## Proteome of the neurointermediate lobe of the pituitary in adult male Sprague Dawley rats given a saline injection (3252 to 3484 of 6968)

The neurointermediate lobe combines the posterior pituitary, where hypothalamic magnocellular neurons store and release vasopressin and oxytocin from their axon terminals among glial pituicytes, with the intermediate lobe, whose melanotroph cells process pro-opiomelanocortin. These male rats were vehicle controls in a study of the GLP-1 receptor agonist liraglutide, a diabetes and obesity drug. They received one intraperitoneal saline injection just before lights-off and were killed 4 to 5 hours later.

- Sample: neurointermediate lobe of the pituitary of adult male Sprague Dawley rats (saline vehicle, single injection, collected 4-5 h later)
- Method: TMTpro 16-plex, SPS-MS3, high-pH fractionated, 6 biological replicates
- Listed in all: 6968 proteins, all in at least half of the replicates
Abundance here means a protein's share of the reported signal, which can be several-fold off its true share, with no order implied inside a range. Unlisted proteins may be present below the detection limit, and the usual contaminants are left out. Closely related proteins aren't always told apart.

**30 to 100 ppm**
gene name,protein name
AABR07021955.1,Lamin B receptor
AABR07025928.1,KH type-2 domain-containing protein
Abcc3,ABC-type glutathione-S-conjugate transporter
Abcc4,ATP-binding cassette subfamily C member 4
Abhd6,Monoacylglycerol lipase ABHD6
Adgrl1,Adhesion G protein-coupled receptor L1
Adi1,Acireductone dioxygenase
Afmid,Kynurenine formamidase
Anapc2,Anaphase-promoting complex subunit 2
Angpt1,Angiopoietin-1
Ano6,Anoctamin
Apba1,"Amyloid beta (A4) protein-binding, family A, member 1, isoform CRA_a"
Arhgef2,Rho guanine nucleotide exchange factor 2
Armcx4,"Armadillo repeat-containing, X-linked 4"
Aspscr1,"ASPSCR1 tether for SLC2A4, UBX domain-containing"
Atcay,Caytaxin
Atg2a,Autophagy-related 2A
Atrx,Transcriptional regulator ATRX
B3glct,Beta 3-glucosyltransferase
Bbs9,Bardet-Biedl syndrome 9
Bcas2,Pre-mRNA-splicing factor SPF27
Bcr,Breakpoint cluster region protein
Bcs1l,Mitochondrial chaperone BCS1
Bicd2,BICD cargo adaptor 2
Brk1,BRICK1 subunit of SCAR/WAVE actin nucleating complex
Btbd8,BTB/POZ domain-containing protein 8
Btf3l4,Transcription factor BTF3
C8b,Complement component C8 beta chain
Camlg,Guided entry of tail-anchored proteins factor CAMLG
Cbl,Cbl proto-oncogene
Ccdc124,Coiled-coil domain-containing 124
Ccdc51,Mitochondrial potassium channel
Cd44,CD44 antigen
Cd63,CD63 antigen
Cdh1,Cadherin-1
Cfap418,Cilia- and flagella-associated protein 418
Chkb,Choline/ethanolamine kinase
Chmp7,"CHMP family, member 7 (Predicted), isoform CRA_a"
Clcn3,H(+)/Cl(-) exchange transporter 3
Clpb,Caseinolytic peptidase B protein homolog
Cnbp,CCHC-type zinc finger nucleic acid binding protein
Cnnm2,Metal transporter CNNM2
Cnot7,CCR4-NOT transcription complex subunit 7
Cog5,Conserved oligomeric Golgi complex subunit 5
Copz2,Coatomer subunit zeta
Cpsf7,Cleavage and polyadenylation specificity factor subunit 7
Cryzl1,Crystallin zeta-like 1
Ctsz,Cathepsin Z
Cyp4f5,Cytochrome P450 4F5
Czib,CXXC motif containing zinc binding protein
Dap,Death-associated protein 1
Dazap1,DAZ-associated protein 1
Dbr1,Debranching RNA lariats 1
Dctn6,Dynactin subunit 6
Ddhd2,DDHD domain-containing 2
Decr1,"2,4-dienoyl-CoA reductase [(3E)-enoyl-CoA-producing], mitochondrial"
Des,Desmin
Dgkq,Diacylglycerol kinase theta
Dglucy,D-glutamate cyclase
Dkk3,Dickkopf WNT-signaling pathway inhibitor 3
Dpyd,Dihydropyrimidine dehydrogenase
Eif6,Eukaryotic translation initiation factor 6
Elavl2,ELAV-like protein
Enpp4,Bis(5'-adenosyl)-triphosphatase
Eny2,Transcription and mRNA export factor ENY2
Ephb2,Receptor protein-tyrosine kinase
Erlin1,ER lipid raft-associated 1
Esm1,Endothelial cell-specific molecule 1
F10,Coagulation factor X
Fam50a,"Family with sequence similarity 50, member A"
Fam91a1,Fam91a1 protein
Fbxo6,F-box only protein 6
Fcsk,Fucose kinase
Fmo1,Flavin-containing monooxygenase 1
Fundc2,FUN14 domain-containing 2
Gale,UDP-glucose 4-epimerase
Galk1,Galactokinase 1
Gamt,Guanidinoacetate N-methyltransferase
Gdpd2,"Glycerophosphodiester phosphodiesterase domain containing 2 (Predicted), isoform CRA_a"
Glcci1,Glucocorticoid-induced 1
Gna11,Guanine nucleotide-binding protein subunit alpha-11
Gpc1,Glypican-1
Gsk3a,Glycogen synthase kinase-3 alpha
Gstt1,Glutathione S-transferase theta-1
Gstt3,"Glutathione S-transferase, theta 3"
Gtf2e1,"General transcription factor II E, polypeptide 1 (Alpha subunit)"
Gtf3c4,General transcription factor IIIC subunit 4
Gys1,"Glycogen [starch] synthase, muscle"
Hacd3,Very-long-chain (3R)-3-hydroxyacyl-CoA dehydratase
Hebp1,Hebp1 protein
Hexb,Beta-hexosaminidase subunit beta
Hmgb3,High mobility group box 3
Hmgn2,Non-histone chromosomal protein HMG-17
Hpcal4,Hippocalcin-like protein 4
Hsd17b8,(3R)-3-hydroxyacyl-CoA dehydrogenase
Ift22,Intraflagellar transport protein 22 homolog
Igbp1,Immunoglobulin-binding protein 1
Igfbp2,Insulin-like growth factor-binding protein 2
Igfbp3,Insulin-like growth factor-binding protein 3
Jam2,Junctional adhesion molecule 2
Kank2,KN motif and ankyrin repeat domain-containing protein 2
Kif1bp,KIF-binding protein
Krt19,"Keratin, type I cytoskeletal 19"
L2hgdh,L-2-hydroxyglutarate dehydrogenase
Lcn12,"Complement component 8, gamma polypeptide (Predicted), isoform CRA_b"
Lmo7,LIM domain 7
LOC100360940,Direct IAP-binding protein with low pI
LOC100361060,60S ribosomal protein L36
LOC679963,Similar to eukaryotic translation elongation factor 1 alpha 1
Lyrm9,LYR motif-containing protein 9
M6pr,Cation-dependent mannose-6-phosphate receptor
Magohb,"Mago homolog B, exon junction complex subunit"
Mblac2,Metallo-beta-lactamase domain-containing 2
Mcee,Methylmalonyl CoA epimerase
Mettl26,Methyltransferase-like 26
Mfsd6,Major facilitator superfamily domain-containing 6
Mgat5,"Alpha-1,6-mannosylglycoprotein 6-beta-N-acetylglucosaminyltransferase A"
Mob1b,MOB kinase activator 1B
Morf4l1,Mortality factor 4-like protein 1
Mrpl41,Large ribosomal subunit protein mL41
Mrpl43,Mitochondrial ribosomal protein L43
Msto1,Protein misato homolog 1
Mt-nd1,NADH-ubiquinone oxidoreductase chain 1
Mtap,S-methyl-5'-thioadenosine phosphorylase
Naa25,"N-alpha-acetyltransferase 25, NatB auxiliary subunit"
Naa35,"N-alpha-acetyltransferase 35, NatC auxiliary subunit"
Nadk2,"NAD kinase 2, mitochondrial"
Nckipsd,NCK-interacting protein with SH3 domain
NEWGENE_1308171,Osteoglycin
Nlrx1,NLR family member X1
Nmb,Neuromedin B
Nrsn1,Neurensin 1
Nup58,Nucleoporin p58/p45
P20762,Ig gamma-2C chain C region
P3h4,Endoplasmic reticulum protein SC65
Paxbp1,PAX3 and PAX7-binding protein 1
Pdcd6,Programmed cell death protein 6
Pde1c,"Calcium/calmodulin-dependent 3',5'-cyclic nucleotide phosphodiesterase 1C"
Penk,Proenkephalin-A
Pex14,Peroxisomal membrane protein PEX14
Pgrmc1,Membrane-associated progesterone receptor component 1
Phax,Phosphorylated adapter RNA export protein
Phyhip,Phytanoyl-CoA hydroxylase-interacting protein
Pip4p1,"Type 1 phosphatidylinositol 4,5-bisphosphate 4-phosphatase"
Plcl2,Phosphoinositide phospholipase C
Pnma2,PNMA family member 2
Pold1,DNA polymerase
Polr2c,"Polymerase (RNA) II (DNA directed) polypeptide C, 33kDa"
Polr2d,RNA polymerase II subunit D
Pon3,Serum paraoxonase/lactonase 3
Ppcs,Phosphopantothenoylcysteine synthetase
Ppfibp1,PPFIA-binding protein 1
Ppie,Peptidylprolyl isomerase E
Ppil1,Peptidyl-prolyl cis-trans isomerase
Ppip5k2,Inositol hexakisphosphate and diphosphoinositol-pentakisphosphate kinase
Ppp1r10,Serine/threonine-protein phosphatase 1 regulatory subunit 10
Ppp6c,Serine/threonine-protein phosphatase 6 catalytic subunit
Psmb6,Proteasome subunit beta type-6
Psmb9,Proteasome subunit beta
Ptgis,Prostacyclin synthase
Pwwp3b,Melanoma associated antigen (Mutated) 1-like 1
Qsox1,Sulfhydryl oxidase 1
Qtrt1,Queuine tRNA-ribosyltransferase catalytic subunit 1
Rab24,"RAB24, member RAS oncogene family"
Rabac1,Prenylated Rab acceptor protein 1
Rabl3,"RAB, member of RAS oncogene family-like 3"
Ralb,Ras-related protein Ral-B
Rap2c,Ras-related protein Rap-2
Raph1,Ras association (RalGDS/AF-6) and pleckstrin homology domains 1
Rasal2,RAS protein activator-like 2
Rasgrp1,RAS guanyl-releasing protein 1
Rbm4b,RNA-binding protein 4B
Rbsn,"Rabenosyn, RAB effector"
Rcc2,Regulator of chromosome condensation 2
Rdh5,Retinol dehydrogenase 5
Reps2,RALBP1 associated Eps domain containing protein 2
RGD1305178,Similar to human chromosome 9 open reading frame 78
RGD1311345,Queuosine salvage protein
RGD1561636,60S ribosomal protein L38
Rnf123,E3 ubiquitin-protein ligase RNF123
Rnf25,Ring finger protein 25
Rnf40,E3 ubiquitin-protein ligase BRE1B
Rtn3,Reticulon-3
S100a1,Protein S100-A1
Scaf11,SR-related CTD-associated factor 11
Sephs1,"Selenide, water dikinase"
Sept8,Septin
Slc12a4,Solute carrier family 12 member 4
Slc30a9,"Proton-coupled zinc antiporter SLC30A9, mitochondrial"
Slc44a1,Choline transporter-like protein
Slc9a1,Sodium/hydrogen exchanger 1
Snx17,Sorting nexin-17
Soga3,SOGA family member 3
Spg21,Maspardin
Spryd4,SPRY domain-containing protein 4
Srp19,Signal recognition particle 19
Stmn3,Stathmin
Tacc1,"Transforming, acidic coiled-coil-containing protein 1"
Taok1,Serine/threonine-protein kinase TAO1
Tars2,"Threonine--tRNA ligase, mitochondrial"
Tbl1x,Transducin (beta)-like 1 X-linked
Tent5a,Polynucleotide adenylyltransferase
Thumpd3,THUMP domain-containing 3
Tmsb4x,Thymosin beta-4
Tnik,TRAF2 and NCK-interacting kinase
Tpm2,Tropomyosin beta chain
Trappc13,Trafficking protein particle complex subunit 13
Trim32,Tripartite motif protein 32
Tsc22d3,TSC22 domain family protein 3
Ttn,Titin
Tubg1,Tubulin gamma-1 chain
Ube2z,Ubiquitin-conjugating enzyme E2 Z
Ubr2,Ubiquitin protein ligase E3 component n-recognin 2
Ubr3,E3 ubiquitin-protein ligase
Ufm1,Ubiquitin-fold modifier 1
Unc13a,Protein unc-13 homolog A
Use1,Unconventional SNARE in the ER 1
Usp11,Ubiquitin carboxyl-terminal hydrolase 11
Usp48,Ubiquitinyl hydrolase 1
Uxs1,UDP-glucuronic acid decarboxylase 1
Vti1b,Vesicle transport through interaction with t-SNAREs homolog 1B
Vwa5b1,Uncharacterized protein RGD1308559_predicted
Wasf2,Wiskott-Aldrich syndrome protein family member
Washc3,WASH complex subunit 3
Wdr26,WD repeat-containing protein 26
Xab2,Pre-mRNA-splicing factor SYF1
Ythdf3,YTH N(6)-methyladenosine RNA-binding protein 3
Zc3h18,Zinc finger CCCH domain-containing protein 18
Zc3h4,Zinc finger CCCH-type-containing 4
Zc3h7b,Zinc finger CCCH-type-containing 7B
Zc3hc1,Zc3hc1 protein
Zpr1,ZPR1 zinc finger
Zranb2,Zinc finger Ran-binding domain-containing protein 2